Title: CNDP2 (Cytosolic non-specific dipeptidase), Felis catus

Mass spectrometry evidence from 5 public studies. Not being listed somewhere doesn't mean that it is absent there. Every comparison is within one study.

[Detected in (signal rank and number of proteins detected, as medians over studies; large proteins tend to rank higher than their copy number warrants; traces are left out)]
- renal cortex; #33 of 2600 (1 study)
- renal medulla; #65 of 2400 (1 study)
- brain; #230 of 1300 (1 study)
- oocytes; #610 of 3200 (1 study)
- connective tissue; #990 of 1800 (1 study)

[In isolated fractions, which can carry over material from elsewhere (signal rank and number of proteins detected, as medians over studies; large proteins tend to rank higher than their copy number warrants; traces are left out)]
- kidney, amyloid fibril extract; #66 of 390 (1 study)